Rattus norvegicus Tnpo3, Transportin 3 [D4AAM0]

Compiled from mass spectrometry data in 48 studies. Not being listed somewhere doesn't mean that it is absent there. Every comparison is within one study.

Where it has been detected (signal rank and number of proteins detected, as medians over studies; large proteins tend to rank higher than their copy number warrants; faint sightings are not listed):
  RCS cells [rank 640 of 3400 (1 study)]
  INS-1E cells [rank 1100 of 6300 (2 studies, 890 to 1400)]
  PC12 cells [rank 1000 of 3700 (2 studies, 690 to 1300)]
  medial prefrontal cortex [rank 1200 of 4500 (1 study)]
  cultured neuronal cells [rank 1500 of 6300 (1 study)]
  astrocytes [rank 1300 of 3700 (1 study)]
  cardiac fibroblasts [rank 1100 of 2800 (1 study)]
  heart primordium [rank 1900 of 7200 (1 study)]
  NR8383 cells [rank 1900 of 6000 (1 study)]
  cortical neurons [rank 1900 of 4700 (1 study)]
  cardiomyocytes [rank 1800 of 4200 (2 studies, 1200 to 2400)]
  primitive heart tube [rank 2400 of 7100 (1 study)]
  medial amygdala [rank 1900 of 4500 (1 study)]
  brain [rank 1800 of 3900 (3 studies, 86 to 2600)]
  prostate [rank 1900 of 3900 (1 study)]
  thymus [rank 1900 of 3800 (1 study)]
  testis [rank 2200 of 4400 (2 studies, 1100 to 3300)]
  neocortex [rank 1900 of 3300 (1 study)]
  cerebellum molecular layer [rank 2500 of 5100 (1 study)]
  nucleus accumbens [rank 2700 of 5900 (2 studies, 1600 to 3700)]
  neurointermediate lobe of pituitary [rank 3000 of 7400 (2 studies, 2000 to 4000)]
  heart left ventricle [rank 2100 of 3400 (1 study)]
  frontal cortex [rank 2700 of 5800 (2 studies, 2100 to 3300)]
  cerebellar white matter [rank 2500 of 4900 (1 study)]
  spermatocytes [rank 2400 of 4300 (1 study)]
  hippocampus [rank 2600 of 4800 (7 studies, 2100 to 3100)]
  R28 cells [rank 2600 of 4200 (1 study)]
  spermatids [rank 2600 of 4200 (1 study)]
  right atrium [rank 3000 of 5700 (1 study)]
  left atrium [rank 3000 of 5600 (1 study)]
  liver [rank 2800 of 4600 (3 studies, 1800 to 3600)]
  spinal cord [rank 3400 of 6700 (2 studies, 3200 to 3700)]
  Sertoli cells [rank 2900 of 4400 (1 study)]
  heart [rank 3300 of 5700 (2 studies, 2900 to 3600)]
  kidney [rank 3900 of 7600 (2 studies, 3400 to 4400)]
  trigeminal ganglion [rank 3100 of 4800 (1 study)]
  right ventricle [rank 3400 of 5300 (1 study)]
  left ventricle [rank 3400 of 5400 (1 study)]
  INS-1 cells [rank 3300 of 5000 (1 study)]

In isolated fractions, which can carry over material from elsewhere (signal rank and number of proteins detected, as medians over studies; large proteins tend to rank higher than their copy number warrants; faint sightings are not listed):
  INS-1E cells, cytoplasm [rank 860 of 6800 (1 study)]
  INS-1E cells, nucleus [rank 1200 of 9300 (1 study)]
  L6 myoblasts, membranes [rank 1200 of 6200 (1 study)]

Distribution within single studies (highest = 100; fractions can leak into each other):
  fractions of INS-1E cells: cytoplasm 100, nucleus 75, whole 47, membranes 15

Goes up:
  thapsigargin 200 nM (24 h) vs untreated [rat INS-1E insulinoma cells]: 2.2x (n=2)

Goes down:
  3 days of differentiation vs undifferentiated myoblasts [membrane-enriched fraction of rat L6 myoblast cell line differentiated into myotubes]: 1.3x (n=3)
  7-day myotubes vs undifferentiated myoblasts [membrane-enriched fraction of rat L6 myoblast cell line differentiated into myotubes]: 1.3x (n=3)

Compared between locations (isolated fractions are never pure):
  cytoplasm vs total lysate [Rattus norvegicus INS-1E cells]: 1.7x higher (n=3)
  membrane fraction vs total lysate [Rattus norvegicus INS-1E cells]: 3.8x lower (n=3)